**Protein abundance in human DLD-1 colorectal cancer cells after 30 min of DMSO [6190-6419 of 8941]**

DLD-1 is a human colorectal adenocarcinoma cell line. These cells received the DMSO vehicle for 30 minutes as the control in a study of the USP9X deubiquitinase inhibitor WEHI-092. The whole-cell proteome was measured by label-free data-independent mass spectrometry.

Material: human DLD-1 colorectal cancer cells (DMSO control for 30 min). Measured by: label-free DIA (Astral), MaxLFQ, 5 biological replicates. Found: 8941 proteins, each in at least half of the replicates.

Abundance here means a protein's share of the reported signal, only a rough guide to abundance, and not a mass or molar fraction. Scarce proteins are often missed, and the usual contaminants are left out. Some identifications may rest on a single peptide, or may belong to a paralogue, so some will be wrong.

6190. CLGN (Calmegin) [5.2 ppm]
6191. B4GAT1 (Beta-1,4-glucuronyltransferase 1) [5.2 ppm]
6192. JUN (Transcription factor Jun) [5.2 ppm]
6193. CHCHD7 (Coiled-coil-helix-coiled-coil-helix domain-containing protein 7) [5.2 ppm]
6194. DVL1 (Segment polarity protein dishevelled homolog DVL-1) [5.2 ppm]
6195. FRMD8 (FERM domain-containing protein 8) [5.2 ppm]
6196. DNAJC25 (DnaJ homolog subfamily C member 25) [5.2 ppm]
6197. RASAL2 (Ras GTPase-activating protein nGAP) [5.2 ppm]
6198. STX2 (Syntaxin-2) [5.2 ppm]
6199. AHR (Aryl hydrocarbon receptor) [5.2 ppm]
6200. ATP2B4 (Plasma membrane calcium-transporting ATPase 4) [5.2 ppm]
6201. NLRX1 (NLR family member X1) [5.2 ppm]
6202. PLPP2 (Phospholipid phosphatase 2) [5.2 ppm]
6203. BLTP3B (Bridge-like lipid transfer protein family member 3B) [5.2 ppm]
6204. OMA1 (Metalloendopeptidase OMA1, mitochondrial) [5.2 ppm]
6205. ZFC3H1 (Zinc finger C3H1 domain-containing protein) [5.2 ppm]
6206. SORL1 (Sortilin-related receptor) [5.2 ppm]
6207. HPS5 (BLOC-2 complex member HPS5) [5.2 ppm]
6208. MED7 (Mediator of RNA polymerase II transcription subunit 7) [5.2 ppm]
6209. CTU1 (Cytoplasmic tRNA 2-thiolation protein 1) [5.1 ppm]
6210. TICRR (Treslin) [5.1 ppm]
6211. ELMO1 (Engulfment and cell motility protein 1) [5.1 ppm]
6212. ERRFI1 (ERBB receptor feedback inhibitor 1) [5.1 ppm]
6213. FBXW11 (F-box/WD repeat-containing protein 11) [5.1 ppm]
6214. MRPL42 (Large ribosomal subunit protein mL42) [5.1 ppm]
6215. TCF3 (Transcription factor E2-alpha) [5.1 ppm]
6216. CR2 (Complement receptor type 2) [5.1 ppm]
6217. COQ7 (NADPH-dependent 3-demethoxyubiquinone 3-hydroxylase, mitochondrial) [5.1 ppm]
6218. DDR1 (Epithelial discoidin domain-containing receptor 1) [5.1 ppm]
6219. OSGEPL1 (tRNA N6-adenosine threonylcarbamoyltransferase, mitochondrial) [5.1 ppm]
6220. CENPX (Centromere protein X) [5.1 ppm]
6221. TRNAU1AP (tRNA selenocysteine 1-associated protein 1) [5.1 ppm]
6222. FOXRED2 (FAD-dependent oxidoreductase domain-containing protein 2) [5.1 ppm]
6223. KIDINS220 (Kinase D-interacting substrate of 220 kDa) [5.1 ppm]
6224. RCE1 (CAAX prenyl protease 2) [5.1 ppm]
6225. MYORG (Myogenesis-regulating glycosidase) [5.1 ppm]
6226. SPRY4 (Protein sprouty homolog 4) [5.1 ppm]
6227. HMG20B (SWI/SNF-related matrix-associated actin-dependent regulator of chromatin subfamily E member 1-related) [5.1 ppm]
6228. MICAL1 ([F-actin]-monooxygenase MICAL1) [5.1 ppm]
6229. KDM5A (Lysine-specific demethylase 5A) [5.1 ppm]
6230. CHD3 (Chromodomain-helicase-DNA-binding protein 3) [5.1 ppm]
6231. HSP90AA4P (Putative heat shock protein HSP 90-alpha A4) [5.1 ppm]
6232. ARID5B (AT-rich interactive domain-containing protein 5B) [5.1 ppm]
6233. PHACTR2 (Phosphatase and actin regulator 2) [5.1 ppm]
6234. ARL6 (ADP-ribosylation factor-like protein 6) [5.1 ppm]
6235. MKRN1 (E3 ubiquitin-protein ligase makorin-1) [5.1 ppm]
6236. BNIP3L (BCL2/adenovirus E1B 19 kDa protein-interacting protein 3-like) [5.1 ppm]
6237. AP5S1 (AP-5 complex subunit sigma-1) [5.1 ppm]
6238. L1CAM (Neural cell adhesion molecule L1) [5.1 ppm, detected in 3 of 5]
6239. HPSE (Heparanase) [5.1 ppm]
6240. REL (Proto-oncogene c-Rel) [5.1 ppm]
6241. GPATCH11 (G patch domain-containing protein 11) [5 ppm]
6242. ARRDC1 (Arrestin domain-containing protein 1) [5 ppm]
6243. MIS18A (Protein Mis18-alpha) [5 ppm]
6244. MRPL52 (Large ribosomal subunit protein mL52) [5 ppm]
6245. ZFAND3 (AN1-type zinc finger protein 3) [5 ppm]
6246. MRS2 (Magnesium transporter MRS2 homolog, mitochondrial) [5 ppm]
6247. PBX2 (Pre-B-cell leukemia transcription factor 2) [5 ppm]
6248. KLHL7 (Kelch-like protein 7) [5 ppm]
6249. USP30 (Ubiquitin carboxyl-terminal hydrolase 30) [5 ppm]
6250. MAML1 (Mastermind-like protein 1) [5 ppm]
6251. ZFAND5 (AN1-type zinc finger protein 5) [5 ppm]
6252. LRRC14 (Leucine-rich repeat-containing protein 14) [5 ppm]
6253. ESRP1 (Epithelial splicing regulatory protein 1) [5 ppm]
6254. NR2C2 (Nuclear receptor subfamily 2 group C member 2) [5 ppm]
6255. INPP4A (Inositol polyphosphate-4-phosphatase type I A) [5 ppm]
6256. FZD2 (Frizzled-2) [5 ppm]
6257. PLEKHF1 (Pleckstrin homology domain-containing family F member 1) [5 ppm]
6258. PAAT (ATPase PAAT) [5 ppm]
6259. SERAC1 (Protein SERAC1) [5 ppm]
6260. NR2C1 (Nuclear receptor subfamily 2 group C member 1) [5 ppm]
6261. BPGM (Bisphosphoglycerate mutase) [5 ppm]
6262. SEC61A2 (Protein transport protein Sec61 subunit alpha isoform 2) [5 ppm]
6263. RSPRY1 (RING finger and SPRY domain-containing protein 1) [5 ppm]
6264. BUB1 (Mitotic checkpoint serine/threonine-protein kinase BUB1) [5 ppm]
6265. PEX1 (Peroxisomal ATPase PEX1) [5 ppm]
6266. TERF1 (Telomeric repeat-binding factor 1) [5 ppm]
6267. DOCK8 (Dedicator of cytokinesis protein 8) [5 ppm]
6268. PTS (6-pyruvoyl tetrahydrobiopterin synthase) [5 ppm]
6269. DDX59 (Probable ATP-dependent RNA helicase DDX59) [5 ppm]
6270. WWP1 (NEDD4-like E3 ubiquitin-protein ligase WWP1) [5 ppm]
6271. TEAD4 (Transcriptional enhancer factor TEF-3) [4.9 ppm]
6272. PTGR3 (Prostaglandin reductase 3) [4.9 ppm]
6273. TMEM65 (Transmembrane protein 65) [4.9 ppm]
6274. C1GALT1C1 (C1GALT1-specific chaperone 1) [4.9 ppm]
6275. MTNAP1 (Mitochondrial nucleoid-associated protein 1) [4.9 ppm]
6276. RAPGEF6 (Rap guanine nucleotide exchange factor 6) [4.9 ppm]
6277. ZNF564 (Zinc finger protein 564) [4.9 ppm]
6278. PASK (PAS domain-containing serine/threonine-protein kinase) [4.9 ppm]
6279. LEPROTL1 (Leptin receptor overlapping transcript-like 1) [4.9 ppm]
6280. AP5Z1 (AP-5 complex subunit zeta-1) [4.9 ppm]
6281. TBC1D22B (TBC1 domain family member 22B) [4.9 ppm]
6282. TBC1D22A (TBC1 domain family member 22A) [4.9 ppm]
6283. VAMP4 (Vesicle-associated membrane protein 4) [4.9 ppm]
6284. LCMT2 (tRNA wybutosine-synthesizing protein 4) [4.9 ppm]
6285. TYW1 (S-adenosyl-L-methionine-dependent tRNA 4-demethylwyosine synthase TYW1) [4.9 ppm]
6286. DTWD2 (tRNA-uridine aminocarboxypropyltransferase 2) [4.9 ppm]
6287. UCK1 (Uridine-cytidine kinase 1) [4.9 ppm]
6288. MCEE (Methylmalonyl-CoA epimerase, mitochondrial) [4.9 ppm]
6289. MGRN1 (E3 ubiquitin-protein ligase MGRN1) [4.9 ppm]
6290. ST7 (Suppressor of tumorigenicity 7 protein) [4.9 ppm]
6291. TMEM167B (Protein kish-B) [4.9 ppm]
6292. MT-ND3 (NADH-ubiquinone oxidoreductase chain 3) [4.9 ppm]
6293. ACAD8 (Isobutyryl-CoA dehydrogenase, mitochondrial) [4.9 ppm]
6294. CCDC117 (Coiled-coil domain-containing protein 117) [4.9 ppm]
6295. DENND11 (DENN domain-containing protein 11) [4.9 ppm]
6296. KNL1 (Outer kinetochore KNL1 complex subunit KNL1) [4.9 ppm]
6297. ZNF507 (Zinc finger protein 507) [4.9 ppm]
6298. HSPG2 (Basement membrane-specific heparan sulfate proteoglycan core protein) [4.9 ppm]
6299. SFT2D2 (Vesicle transport protein SFT2B) [4.8 ppm]
6300. ZNF76 (Zinc finger protein 76) [4.8 ppm, detected in 3 of 5]
6301. SACS (Sacsin) [4.8 ppm]
6302. ZFYVE1 (Zinc finger FYVE domain-containing protein 1) [4.8 ppm]
6303. TRAFD1 (TRAF-type zinc finger domain-containing protein 1) [4.8 ppm]
6304. ZNF460 (Zinc finger protein 460) [4.8 ppm]
6305. CTDSPL (CTD small phosphatase-like protein) [4.8 ppm]
6306. B3GLCT (Beta-1,3-glucosyltransferase) [4.8 ppm]
6307. HDAC7 (Histone deacetylase 7) [4.8 ppm]
6308. ABCA3 (Phospholipid-transporting ATPase ABCA3) [4.8 ppm]
6309. NAGPA (N-acetylglucosamine-1-phosphodiester alpha-N-acetylglucosaminidase) [4.8 ppm]
6310. TMEM161B (Transmembrane protein 161B) [4.8 ppm]
6311. VNN1 (Pantetheinase) [4.8 ppm, detected in 4 of 5]
6312. DNASE1L1 (Deoxyribonuclease-1-like 1) [4.8 ppm]
6313. CRCP (DNA-directed RNA polymerase III subunit RPC9) [4.8 ppm]
6314. IGSF8 (Immunoglobulin superfamily member 8) [4.8 ppm]
6315. MFSD8 (Major facilitator superfamily domain-containing protein 8) [4.8 ppm]
6316. PHLDA1 (Pleckstrin homology-like domain family A member 1) [4.8 ppm]
6317. INPP5F (Phosphatidylinositide phosphatase SAC2) [4.8 ppm]
6318. NSUN3 (tRNA (cytosine(34)-C(5))-methyltransferase, mitochondrial) [4.8 ppm]
6319. PLCD3 (1-phosphatidylinositol 4,5-bisphosphate phosphodiesterase delta-3) [4.8 ppm]
6320. HEATR5A (HEAT repeat-containing protein 5A) [4.8 ppm]
6321. WDR62 (WD repeat-containing protein 62) [4.8 ppm]
6322. TAF12 (Transcription initiation factor TFIID subunit 12) [4.8 ppm]
6323. GNAI1 (Guanine nucleotide-binding protein G(i) subunit alpha-1) [4.8 ppm]
6324. CCND1 (G1/S-specific cyclin-D1) [4.8 ppm]
6325. MND1 (Meiotic nuclear division protein 1 homolog) [4.8 ppm]
6326. AIG1 (Androgen-induced gene 1 protein) [4.8 ppm]
6327. KBTBD6 (Kelch repeat and BTB domain-containing protein 6) [4.8 ppm]
6328. AGRN (Agrin) [4.8 ppm]
6329. SLC25A25 (Mitochondrial adenyl nucleotide antiporter SLC25A25) [4.8 ppm]
6330. PTGES (Prostaglandin E synthase) [4.8 ppm]
6331. TBC1D8B (TBC1 domain family member 8B) [4.8 ppm]
6332. RBFA (Putative ribosome-binding factor A, mitochondrial) [4.8 ppm]
6333. AP4M1 (AP-4 complex subunit mu-1) [4.8 ppm]
6334. CMC1 (COX assembly mitochondrial protein homolog) [4.8 ppm]
6335. ARNT (Aryl hydrocarbon receptor nuclear translocator) [4.8 ppm]
6336. HEXD (Hexosaminidase D) [4.8 ppm, detected in 3 of 5]
6337. EIF2AK3 (Eukaryotic translation initiation factor 2-alpha kinase 3) [4.8 ppm]
6338. OSBPL2 (Oxysterol-binding protein-related protein 2) [4.8 ppm]
6339. RELL1 (RELT-like protein 1) [4.8 ppm]
6340. SARAF (Store-operated calcium entry-associated regulatory factor) [4.7 ppm]
6341. BCLAF3 (BCLAF1 and THRAP3 family member 3) [4.7 ppm]
6342. ENTPD6 (Ectonucleoside triphosphate diphosphohydrolase 6) [4.7 ppm]
6343. SMYD4 (Protein-lysine N-methyltransferase SMYD4) [4.7 ppm]
6344. SETMAR (Histone-lysine N-methyltransferase SETMAR) [4.7 ppm]
6345. MICAL2 ([F-actin]-monooxygenase MICAL2) [4.7 ppm]
6346. ZNF574 (Zinc finger protein 574) [4.7 ppm]
6347. ZNF740 (Zinc finger protein 740) [4.7 ppm]
6348. BEND3 (BEN domain-containing protein 3) [4.7 ppm]
6349. USP20 (Ubiquitin carboxyl-terminal hydrolase 20) [4.7 ppm]
6350. MFSD6 (Major facilitator superfamily domain-containing protein 6) [4.7 ppm]
6351. LRP6 (Low-density lipoprotein receptor-related protein 6) [4.7 ppm]
6352. PEX13 (Peroxisomal membrane protein PEX13) [4.7 ppm]
6353. NGRN (Neugrin) [4.7 ppm]
6354. SMPDL3A (Cyclic GMP-AMP phosphodiesterase SMPDL3A) [4.7 ppm]
6355. POLE2 (DNA polymerase epsilon subunit 2) [4.7 ppm]
6356. MCM8 (DNA helicase MCM8) [4.7 ppm]
6357. MUL1 (Mitochondrial ubiquitin ligase activator of NFKB 1) [4.7 ppm]
6358. HMGA2 (High mobility group protein HMGI-C) [4.7 ppm]
6359. RHBDD1 (Rhomboid-related protein 4) [4.7 ppm]
6360. YOD1 (Ubiquitin thioesterase OTU1) [4.7 ppm]
6361. DHRS13 (Dehydrogenase/reductase SDR family member 13) [4.7 ppm]
6362. TIMP2 (Metalloproteinase inhibitor 2) [4.7 ppm]
6363. ILRUN (Protein ILRUN) [4.7 ppm]
6364. MAU2 (MAU2 chromatid cohesion factor homolog) [4.7 ppm]
6365. UBR1 (E3 ubiquitin-protein ligase UBR1) [4.7 ppm]
6366. LRIF1 (Ligand-dependent nuclear receptor-interacting factor 1) [4.7 ppm]
6367. THBS4 (Thrombospondin-4) [4.7 ppm]
6368. CLDN4 (Claudin-4) [4.6 ppm]
6369. ARHGEF17 (Rho guanine nucleotide exchange factor 17) [4.6 ppm]
6370. MIB1 (E3 ubiquitin-protein ligase MIB1) [4.6 ppm]
6371. CLSTN1 (Calsyntenin-1) [4.6 ppm]
6372. TNIP2 (TNFAIP3-interacting protein 2) [4.6 ppm]
6373. USP43 (Ubiquitin carboxyl-terminal hydrolase 43) [4.6 ppm]
6374. SELENOF (Selenoprotein F) [4.6 ppm]
6375. FBXO11 (F-box only protein 11) [4.6 ppm]
6376. GUF1 (Translation factor GUF1, mitochondrial) [4.6 ppm]
6377. PEX6 (Peroxisomal ATPase PEX6) [4.6 ppm]
6378. ZDHHC17 (Palmitoyltransferase ZDHHC17) [4.6 ppm]
6379. PIK3C2B (Phosphatidylinositol 4-phosphate 3-kinase C2 domain-containing subunit beta) [4.6 ppm]
6380. B4GALT5 (Beta-1,4-galactosyltransferase 5) [4.6 ppm]
6381. TANGO6 (Transport and Golgi organization protein 6 homolog) [4.6 ppm]
6382. TTC9 (Tetratricopeptide repeat protein 9A) [4.6 ppm]
6383. IFT70A (Intraflagellar transport protein 70A) [4.6 ppm]
6384. COL2A1 (Collagen alpha-1(II) chain) [4.6 ppm]
6385. BORCS5 (BLOC-1-related complex subunit 5) [4.6 ppm]
6386. SYTL1 (Synaptotagmin-like protein 1) [4.6 ppm]
6387. INTS15 (Integrator complex subunit 15) [4.6 ppm]
6388. YEATS2 (YEATS domain-containing protein 2) [4.6 ppm]
6389. TCEAL1 (Transcription elongation factor A protein-like 1) [4.6 ppm]
6390. IL6ST (Interleukin-6 receptor subunit beta) [4.6 ppm]
6391. RAB11FIP4 (Rab11 family-interacting protein 4) [4.6 ppm]
6392. USP33 (Ubiquitin carboxyl-terminal hydrolase 33) [4.6 ppm]
6393. SNX16 (Sorting nexin-16) [4.6 ppm]
6394. TMLHE (Trimethyllysine dioxygenase, mitochondrial) [4.6 ppm]
6395. IFT46 (Intraflagellar transport protein 46 homolog) [4.6 ppm]
6396. SLC66A3 (Solute carrier family 66 member 3) [4.6 ppm]
6397. DDHD2 (Triacylglycerol hydrolase DDHD2) [4.6 ppm]
6398. R3HDM4 (R3H domain-containing protein 4) [4.6 ppm]
6399. D2HGDH (D-2-hydroxyglutarate dehydrogenase, mitochondrial) [4.6 ppm]
6400. CTNNAL1 (Alpha-catulin) [4.6 ppm]
6401. FADS3 (Fatty acid desaturase 3) [4.6 ppm]
6402. LRCH4 (Leucine-rich repeat and calponin homology domain-containing protein 4) [4.6 ppm]
6403. DPH1 (2-(3-amino-3-carboxypropyl)histidine synthase subunit 1) [4.6 ppm]
6404. RPL39/RPL39P5 (Large ribosomal subunit protein eL39) [4.6 ppm, detected in 4 of 5]
6405. HSPBAP1 (HSPB1-associated protein 1) [4.6 ppm]
6406. ULBP1 (UL16-binding protein 1) [4.5 ppm]
6407. WRN (Bifunctional 3'-5' exonuclease/ATP-dependent helicase WRN) [4.5 ppm]
6408. CENPM (Centromere protein M) [4.5 ppm]
6409. NCKAP5L (Nck-associated protein 5-like) [4.5 ppm]
6410. RB1CC1 (RB1-inducible coiled-coil protein 1) [4.5 ppm]
6411. TRPM4 (Transient receptor potential cation channel subfamily M member 4) [4.5 ppm]
6412. HIRA (Protein HIRA) [4.5 ppm]
6413. DROSHA (Ribonuclease 3) [4.5 ppm]
6414. MED13L (Mediator of RNA polymerase II transcription subunit 13-like) [4.5 ppm]
6415. CCDC174 (Coiled-coil domain-containing protein 174) [4.5 ppm]
6416. C1orf226 (Uncharacterized protein C1orf226) [4.5 ppm]
6417. MPLKIP (M-phase-specific PLK1-interacting protein) [4.5 ppm]
6418. ARHGAP29 (Rho GTPase-activating protein 29) [4.5 ppm]
6419. EEF1AKMT2 (EEF1A lysine methyltransferase 2) [4.5 ppm]